## U3 small nucleolar RNA-associated protein 20 domain-containing protein (PF3D7_1208100), Plasmodium falciparum [Q8I5W6]

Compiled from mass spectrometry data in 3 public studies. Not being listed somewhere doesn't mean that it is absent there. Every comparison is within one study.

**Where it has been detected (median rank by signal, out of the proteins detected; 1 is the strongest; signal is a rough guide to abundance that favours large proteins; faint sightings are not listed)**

• asexual blood stage (Plasmodium falciparum with Homo sapiens)	#1300 of 5900 (1 study)
• cultured cells	#1900 of 3800 (2 studies, 1700 to 2100)
• gametocytes	#2300 of 4300 (1 study)

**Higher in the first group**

• Plasmodium falciparum gametocytes in cultured human red blood cells | GD1 knockout vs wild type, day 3 | 1.6-fold (n=5)